## HCLS1 Hematopoietic lineage cell-specific protein in Homo sapiens (entries 1 to 232 of 464)

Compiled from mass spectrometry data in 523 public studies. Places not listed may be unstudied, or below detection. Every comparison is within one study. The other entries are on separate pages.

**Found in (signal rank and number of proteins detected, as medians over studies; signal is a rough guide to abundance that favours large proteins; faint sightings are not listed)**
* spleen  no. 55 of 3200 (1 study)
* CD3+ T cells  no. 68 of 3100 (1 study)
* regulatory T cells  no. 70 of 3100 (1 study)
* CD4+CCR6+ T cells  no. 92 of 5000 (1 study)
* conventional CD4+ T cells  no. 72 of 3000 (1 study)
* umbilical cord blood  no. 82 of 2200 (1 study)
* thymus  no. 100 of 3100 (1 study)
* memory T cells  no. 160 of 5500 (1 study)
* naive B cells  no. 120 of 3300 (2 studies, 100 to 150)
* RC-K8 cells  no. 210 of 7800 (1 study)
* naive T cells  no. 180 of 5400 (1 study)
* chronic lymphocytic leukemia cells  no. 150 of 3800 (3 studies, 130 to 230)
* peripheral blood mononuclear cells  no. 190 of 5900 (5 studies, 150 to 280)
* induced regulatory T cells  no. 150 of 3500 (1 study)
* CD4+ T cells  no. 140 of 2700 (5 studies, 100 to 2200)
* CD8+ T cell clones  no. 140 of 2800 (1 study)
* monocyte-derived dendritic cells  no. 130 of 2100 (1 study)
* MM.1S cells  no. 220 of 5600 (8 studies, middle half 160 to 250)
* monocytes  no. 160 of 2900 (4 studies, 55 to 280)
* CD8+ T cells  no. 140 of 2400 (4 studies, 100 to 630)
* activated CD4+ T cells  no. 180 of 3400 (1 study)
* neutrophils  no. 170 of 2900 (5 studies, 130 to 430)
* B cells  no. 170 of 2900 (3 studies, 99 to 660)
* chorionic villus  no. 85 of 680 (1 study)
* SIG-M5 cells  no. 250 of 5800 (1 study)
* iPSC-derived microglia  no. 240 of 4800 (4 studies, 170 to 580)
* CD34+ hematopoietic stem/progenitor cells  no. 300 of 7000 (1 study)
* monocyte-derived mature dendritic cells (Homo sapiens with Human alphaherpesvirus 2)  no. 230 of 3900 (1 study)
* RS4;11 cells  no. 280 of 5800 (1 study)
* monocyte-derived mature dendritic cells  no. 230 of 3900 (1 study)
* NB4 cells  no. 260 of 4900 (2 studies, 140 to 380)
* microglia  no. 320 of 7200 (1 study)
* mature monocyte-derived dendritic cells (Homo sapiens with human herpesvirus 2)  no. 240 of 3800 (1 study)
* SD-1 cells  no. 300 of 5700 (1 study)
* U1 cells (Homo sapiens with Human immunodeficiency virus 1)  no. 330 of 6400 (1 study)
* leukemic stem/progenitor cells  no. 360 of 7800 (1 study)
* T cells  no. 260 of 3900 (6 studies, 180 to 390)
* THP-1 cells  no. 280 of 4400 (18 studies, middle half 220 to 440)
* Mono-Mac-6 cells  no. 330 of 6000 (1 study)
* THP-1 macrophages  no. 250 of 3200 (11 studies, middle half 200 to 400)
* SKM-1 cells  no. 340 of 6000 (1 study)
* lymphoblastoid cells  no. 270 of 3600 (2 studies, 230 to 310)
* T2 cells  no. 310 of 4700 (1 study)
* intermediate monocytes  no. 290 of 4100 (1 study)
* ML-2 cells  no. 350 of 5800 (1 study)
* monocytes (Homo sapiens with Zika virus)  no. 240 of 2800 (1 study)
* iPSC-derived macrophages  no. 320 of 4500 (4 studies, 160 to 3600)
* OPM-2 cells  no. 420 of 8100 (1 study)
* monocyte-derived mature dendritic cells (Homo sapiens with Human alphaherpesvirus 1)  no. 300 of 3900 (1 study)
* bone marrow leukemic blasts  no. 230 of 2200 (1 study)
* mobilized peripheral blood CD34+ cells  no. 450 of 8300 (1 study)
* LOUCY cells  no. 300 of 3600 (1 study)
* OCI-AML5 cells  no. 380 of 5900 (1 study)
* OCI-AML2 cells  no. 360 of 5200 (2 studies, 240 to 480)
* MV4-11 cells  no. 400 of 6300 (6 studies, 250 to 910)
* THP-1 cells (Homo sapiens with Mycobacterium marinum)  no. 280 of 3100 (1 study)
* peripheral blood leukocytes  no. 340 of 4100 (1 study)
* OSU-CLL cells  no. 150 of 840 (1 study)
* pleura  no. 400 of 5500 (1 study)
* HMy2.C1R cells  no. 470 of 7700 (1 study)
* JeKo-1 cells  no. 400 of 5500 (1 study)
* KMS-34 cells  no. 360 of 4700 (1 study)
* leukocytes  no. 160 of 880 (1 study)
* BxPC-3 cells  no. 320 of 3300 (3 studies, 310 to 630)
* blood neutrophils  no. 340 of 3800 (9 studies, middle half 200 to 520)
* EOL-1 cells  no. 430 of 5900 (1 study)
* TEX cells  no. 470 of 6800 (1 study)
* monocyte-derived macrophages  no. 360 of 3900 (10 studies, middle half 260 to 470)
* melanoma tumor  no. 300 of 2700 (1 study)
* PL-21 cells  no. 440 of 5700 (1 study)
* MOLT-16 cells  no. 340 of 3400 (1 study)
* ALL-SIL cells  no. 340 of 3300 (1 study)
* mature monocyte-derived dendritic cells  no. 360 of 3800 (1 study)
* MM6 cells  no. 460 of 5900 (1 study)
* AML blasts  no. 450 of 5800 (2 studies, 370 to 540)
* bronchoalveolar lavage fluid (Homo sapiens with Severe acute respiratory syndrome coronavirus 2)  no. 160 of 720 (1 study)
* synovial membrane  no. 510 of 7000 (1 study)
* HSB-2 cells  no. 360 of 3300 (1 study)
* KG-1 cells  no. 490 of 6000 (1 study)
* CD8+ CAR-T cells  no. 500 of 6400 (1 study)
* mature monocyte-derived dendritic cells (Homo sapiens with human herpesvirus 1)  no. 390 of 3800 (1 study)
* THP-1 macrophages (Homo sapiens with Vaccinia virus)  no. 540 of 7200 (1 study)
* SEM cells  no. 580 of 8100 (1 study)
* bone marrow plasma cells  no. 460 of 4900 (2 studies, 300 to 610)
* kidney endothelial cells  no. 600 of 8500 (1 study)
* lymphoma cell lines  no. 630 of 9100 (1 study)
* OCI-AML3 cells  no. 440 of 4300 (3 studies, 310 to 510)
* KBM-7 cells  no. 590 of 7500 (1 study)
* LP-1 cells  no. 630 of 8100 (1 study)
* circulating osteoprogenitor cells  no. 380 of 2900 (1 study)
* brain endothelial cells  no. 660 of 8500 (1 study)
* PLB-985 cells  no. 550 of 5900 (1 study)
* OCI cells  no. 390 of 2900 (1 study)
* B-ALL cells  no. 320 of 1800 (1 study)
* HPB-ALL cells  no. 420 of 3200 (1 study)
* SET-2 cells  no. 580 of 5900 (1 study)
* JJN-3 cells  no. 700 of 8400 (1 study)
* HL-60 cells  no. 510 of 4600 (6 studies, 270 to 1400)
* lung endothelial cells  no. 700 of 8500 (1 study)
* AMO-1 cells  no. 480 of 3900 (2 studies, 440 to 520)
* Burkitt lymphoma tumor  no. 530 of 4900 (1 study)
* Ramos cells  no. 510 of 4500 (5 studies, 190 to 590)
* RPMI-8226 cells  no. 540 of 4900 (3 studies, 220 to 620)
* blood outgrowth endothelial cells  no. 720 of 8300 (1 study)
* macrophages  no. 490 of 3600 (2 studies, 400 to 580)
* C1R cells  no. 390 of 2200 (1 study)
* KG-1a cells  no. 640 of 6000 (1 study)
* U937 cells  no. 610 of 5400 (6 studies, 380 to 1200)
* AML cells  no. 640 of 5800 (4 studies, 460 to 1000)
* cardiac endothelial cells  no. 770 of 8400 (1 study)
* uterine fluid  no. 420 of 2400 (1 study)
* P12-ICHIKAWA cells  no. 490 of 3300 (1 study)
* CD34+ bone marrow cells  no. 550 of 4100 (1 study)
* lung microvascular endothelial cells  no. 590 of 4600 (1 study)
* skin-derived mast cells  no. 560 of 4100 (1 study)
* MOLT-4 cells  no. 660 of 5600 (2 studies, 360 to 960)
* Kasumi-1 cells  no. 610 of 4500 (3 studies, 490 to 630)
* tonsil  no. 550 of 3600 (2 studies, 190 to 910)
* UT-7 cells  no. 700 of 5900 (1 study)
* peripheral blood leukemia cells  no. 700 of 5600 (3 studies, 550 to 770)
* CCRF-CEM cells  no. 560 of 3600 (1 study)
* EA.hy926 cells  no. 850 of 7900 (2 studies, 850 to 860)
* THP-1 cells (Homo sapiens with Semliki Forest virus)  no. 680 of 4900 (1 study)
* OKF6/TERT1 cells  no. 630 of 4100 (1 study)
* tumor-associated macrophages  no. 670 of 4700 (2 studies, 560 to 780)
* aortic endothelial cells  no. 770 of 6100 (2 studies, 770 to 780)
* SUP-T1 cells  no. 510 of 2700 (2 studies, 360 to 670)
* skeletal muscle interstitial fluid  no. 190 of 380 (1 study)
* acute myeloid leukemia cells  no. 650 of 4300 (1 study)
* bronchoalveolar lavage fluid  no. 440 of 1900 (4 studies, 170 to 1700)
* platelets  no. 620 of 3500 (5 studies, 570 to 1000)
* tumor  no. 840 of 6200 (1 study)
* liver endothelial cells  no. 980 of 8400 (1 study)
* bone marrow  no. 660 of 3800 (2 studies, 510 to 810)
* hematopoietic stem cells  no. 640 of 3500 (1 study)
* MEG-01 cells  no. 950 of 7300 (2 studies, 860 to 1000)
* tumor interstitial fluid  no. 530 of 2200 (1 study)
* coronary artery endothelial cells  no. 790 of 4700 (3 studies, 640 to 1200)
* head and neck squamous cell carcinoma tumor  no. 1100 of 9200 (1 study)
* dermal lymphatic endothelial cells  no. 800 of 4600 (1 study)
* gingival crevicular fluid (Homo sapiens with microbial community)  no. 580 of 2500 (1 study)
* peripheral blood AML blasts  no. 910 of 5500 (1 study)
* Jurkat cells  no. 930 of 5600 (19 studies, middle half 610 to 1400)
* HEL92.1.7 cells  no. 960 of 5800 (1 study)
* pancreatic tumor  no. 910 of 5100 (4 studies, 630 to 1400)
* KARPAS-45 cells  no. 740 of 3400 (1 study)
* HEL cells  no. 960 of 5500 (1 study)
* endothelial cells  no. 670 of 2700 (2 studies, 510 to 840)
* PEER cells  no. 760 of 3400 (1 study)
* nasal secretions  no. 490 of 1400 (1 study)
* breast tumor  no. 720 of 2900 (5 studies, 430 to 1000)
* HMEC-1 cells  no. 760 of 3300 (1 study)
* metastatic pancreatic ductal adenocarcinoma tumor  no. 1100 of 7000 (1 study)
* melanoma  no. 1100 of 6100 (2 studies, 890 to 1200)
* ME-1 cells  no. 1000 of 5800 (1 study)
* liver sinusoidal endothelial cells  no. 1100 of 6800 (1 study)
* CD4+ CAR-T cells  no. 1000 of 5100 (1 study)
* MOLM-13 cells  no. 990 of 4800 (4 studies, 400 to 1900)
* ES-2 cells  no. 1000 of 4800 (1 study)
* NCI-H929 cells  no. 1300 of 8500 (1 study)
* low-density neutrophils  no. 840 of 3200 (1 study)
* LX-2 cells  no. 1300 of 7300 (2 studies, 1200 to 1300)
* lung tumor  no. 1000 of 4700 (5 studies, 740 to 1800)
* pancreatic ductal adenocarcinoma cells  no. 560 of 1400 (1 study)
* visceral adipose tissue  no. 740 of 2500 (1 study)
* skull bone marrow  no. 1000 of 4300 (1 study)
* ECRF24 cells  no. 870 of 3300 (1 study)
* ovarian tumor  no. 1300 of 7300 (3 studies, 1300 to 1500)
* fibroblastic foci  no. 800 of 2700 (1 study)
* blood platelets  no. 780 of 2600 (4 studies, 280 to 970)
* endothelial colony forming cells  no. 1400 of 8300 (1 study)
* oral squamous cell carcinoma  no. 1100 of 4600 (1 study)
* vertebra bone marrow  no. 1200 of 5400 (1 study)
* saliva  no. 440 of 790 (1 study)
* HUVEC  no. 1200 of 6000 (7 studies, 550 to 2200)
* placental villi  no. 900 of 3200 (1 study)
* aortic valve  no. 1000 of 3800 (1 study)
* OCI-Ly1 cells  no. 1400 of 7900 (1 study)
* lung  no. 950 of 3400 (9 studies, middle half 640 to 2300)
* sonicate fluid  no. 720 of 1900 (2 studies, 470 to 970)
* dermal interstitial fluid  no. 600 of 1300 (1 study)
* MUTZ-3 cells  no. 1100 of 4200 (1 study)
* liver metastasis  no. 1400 of 7000 (1 study)
* pelvis bone marrow  no. 1300 of 5500 (1 study)
* thrombus  no. 840 of 2300 (1 study)
* umbilical vein endothelial cells  no. 1300 of 5400 (5 studies, 540 to 2800)
* naive pluripotent stem cells  no. 1200 of 4300 (1 study)
* internal thoracic artery endothelial cells  no. 990 of 3000 (1 study)
* metastatic tumor  no. 830 of 2100 (1 study)
* kidney cortex  no. 1100 of 3600 (2 studies, 96 to 2100)
* dermal microvascular endothelial cells  no. 1500 of 6500 (1 study)
* kidney  no. 960 of 2700 (4 studies, 590 to 1700)
* CA1 region of hippocampus  no. 1400 of 5300 (1 study)
* brain microvascular endothelial cells  no. 1300 of 4900 (5 studies, 860 to 2400)
* adrenal gland  no. 1600 of 6900 (2 studies, 830 to 2400)
* cultured cancer cells  no. 1800 of 8300 (1 study)
* SW1990 cells  no. 1600 of 7000 (1 study)
* urinary bladder  no. 1300 of 4600 (1 study)
* oral squamous cell carcinoma tissue  no. 820 of 1700 (1 study)
* adipose tissue mast cells  no. 1100 of 3000 (1 study)
* skin mast cells  no. 1100 of 2900 (1 study)
* N/TERT keratinocytes  no. 1400 of 4700 (1 study)
* colon  no. 1300 of 4400 (6 studies, 440 to 1700)
* lymph node perfusate  no. 780 of 1500 (1 study)
* bronchial epithelial cells  no. 1400 of 4600 (2 studies, 930 to 1800)
* placental villi (Homo sapiens with Zika virus)  no. 1200 of 3200 (1 study)
* giant cell tumor of bone cells  no. 1800 of 7000 (1 study)
* meningioma  no. 850 of 1600 (2 studies, 320 to 1400)
* hCMEC/D3 cells  no. 1600 of 5500 (2 studies, 1400 to 1700)
* gingiva  no. 810 of 1400 (1 study)
* glioblastoma tumor  no. 1200 of 3100 (1 study)
* breast  no. 1700 of 5900 (3 studies, 1200 to 4000)
* pancreatic neuroendocrine neoplasm  no. 1800 of 7000 (1 study)
* NALM-6 cells  no. 2000 of 8100 (1 study)
* HT-1080 cells  no. 1700 of 6200 (4 studies, 1300 to 2500)
* skin  no. 1500 of 4700 (5 studies, 230 to 2300)
* pelvis  no. 1700 of 5400 (1 study)
* white blood cells  no. 1000 of 2100 (2 studies, 200 to 1900)
* ovarian carcinoma  no. 1500 of 4400 (1 study)
* nasal mucosa  no. 1400 of 4000 (1 study)
* glioblastoma  no. 1500 of 4300 (2 studies, 700 to 2300)
* ileum  no. 1400 of 3500 (1 study)
* cholangiocytes  no. 2000 of 7500 (1 study)
* vertebra  no. 1800 of 5700 (1 study)
* esophagus  no. 1800 of 5800 (3 studies, 1100 to 2700)
* intestine  no. 1200 of 2400 (2 studies, 610 to 1700)
* motor cortex  no. 1300 of 3000 (1 study)
* gastric tumor tissue immune cells  no. 970 of 1600 (1 study)
* drain fluid  no. 930 of 1500 (1 study)
* upper respiratory tract swabs (Homo sapiens with Severe acute respiratory syndrome coronavirus 2)  no. 840 of 1200 (1 study)
* bronchial epithelial cells (Homo sapiens with Severe acute respiratory syndrome coronavirus 2)  no. 1800 of 5400 (1 study)
* colon submucosa/wall  no. 1400 of 3000 (1 study)